# Coq6 (Ubiquinone biosynthesis monooxygenase COQ6, mitochondrial), Rattus norvegicus

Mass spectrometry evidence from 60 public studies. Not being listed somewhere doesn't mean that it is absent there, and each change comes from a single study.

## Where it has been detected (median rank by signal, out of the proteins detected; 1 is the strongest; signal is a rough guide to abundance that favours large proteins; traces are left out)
left ventricle: #360 of 5400 (1 study)
right ventricle: #380 of 3200 (2 studies, 360 to 410)
left atrium: #650 of 5600 (1 study)
right atrium: #670 of 5700 (1 study)
heart left ventricle: #640 of 3300 (4 studies, 500 to 710)
atrial cardiomyocytes: #810 of 4400 (1 study)
heart: #590 of 2100 (14 studies, middle half 500 to 790)
heart ventricle: #600 of 2100 (1 study)
kidney tubules: #1200 of 5900 (1 study)
muscle: #730 of 1400 (1 study)
skeletal muscle: #970 of 2600 (2 studies, 580 to 1400)
spermatocytes: #1400 of 4300 (1 study)
Sertoli cells: #1400 of 4400 (1 study)
spermatids: #1400 of 4200 (1 study)
glomerulus: #1700 of 6200 (1 study)
liver: #1300 of 3400 (11 studies, middle half 900 to 1400)
PC12 cells: #1500 of 3900 (1 study)
cerebellum molecular layer: #1900 of 5100 (1 study)
kidney: #1900 of 5100 (5 studies, 1500 to 2200)
cortical neurons: #1900 of 4700 (1 study)
cerebellar white matter: #2100 of 4900 (1 study)
spinal cord: #2500 of 6200 (3 studies, 1400 to 3800)
brain: #1800 of 3100 (4 studies, 94 to 2800)
testis: #1800 of 2900 (3 studies, 1500 to 2800)
hippocampus: #2900 of 6200 (4 studies, 2700 to 4500)
cardiomyocytes: #2300 of 3500 (4 studies, 740 to 2600)
frontal cortex: #3000 of 5800 (2 studies, 2700 to 3200)
lateral septum: #2500 of 3800 (1 study)
NR8383 cells: #3200 of 6000 (1 study)
INS-1E cells: #4200 of 10000 (1 study)
medial amygdala: #3000 of 4500 (1 study)
INS-1 cells: #3200 of 5000 (1 study)
cultured neuronal cells: #4400 of 6300 (1 study)

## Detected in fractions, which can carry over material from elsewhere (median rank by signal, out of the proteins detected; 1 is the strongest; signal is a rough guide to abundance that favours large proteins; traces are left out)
right ventricle, mitochondria: #680 of 2500 (1 study)
INS-1E cells, membranes: #2200 of 9300 (1 study)

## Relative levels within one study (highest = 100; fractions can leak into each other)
left ventricle 100, right ventricle 96, left atrium 38, right atrium 35
heart 100, skeletal muscle 89, liver 28, testis 21, down to spleen 4
skeletal muscle 100, kidney 59, testis 41, lung 17
fractions of INS-1E cells: membranes 100, whole 37, nucleus 13

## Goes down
myocardial infarction vs sham operation, 15 days after operation — heart tissue of rats — 1.6-fold (n=3)
15 days vs day of myocardial infarction, untreated — heart tissue of rats — 1.6-fold (n=3)
morphine (10 mg/kg daily, 10 days) vs saline control — liver microsomal fraction of adult male Wistar rats — 1.8-fold (n=3)
Tbx18 transduction vs GFP transduction — neonatal rat ventricular myocytes in culture — 1.3-fold (n=5)

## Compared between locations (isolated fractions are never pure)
cardiac fibroblasts vs cardiomyocytes — Rattus norvegicus — quantified only in cardiomyocytes (n=3)
membrane fraction vs total lysate — Rattus norvegicus INS-1E cells — 2.1-fold higher (n=3)
nucleus vs total lysate — Rattus norvegicus INS-1E cells — 3-fold lower (n=3)
kidney vs lung — Rattus norvegicus — 4.1-fold higher (n=8, technical repeats)
tubules vs glomeruli, after ex vivo perifusion — Rattus norvegicus — 2.2-fold higher (n=3)
left atrium vs left ventricle — heart tissue of rats — 2.6-fold lower (n=3)
lung vs kidney — Rattus norvegicus — 3.1-fold lower (n=4)
skeletal muscle vs liver, both fresh frozen — Rattus norvegicus — 2.5-fold higher (n=4)
right atrium vs right ventricle — heart tissue of rats — 2.7-fold lower (n=3)
leg muscle vs kidney — Rattus norvegicus — 1.9-fold higher (n=4)
testis vs liver, both fresh frozen — Rattus norvegicus — 1.5-fold lower (n=4)